Title: Uncharacterized protein (UBXN4) in Gallus gallus

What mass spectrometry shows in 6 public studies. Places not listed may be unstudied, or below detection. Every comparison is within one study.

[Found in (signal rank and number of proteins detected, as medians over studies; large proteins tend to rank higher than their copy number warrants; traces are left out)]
DT40 cells; rank 2300 of 5100 (2 studies, 2100 to 2600)
brain; rank 3200 of 6300 (1 study)
chondrogenic micromass culture; rank 3200 of 5900 (1 study)
liver; rank 3400 of 5300 (1 study)
midbrain; rank 3600 of 5800 (1 study)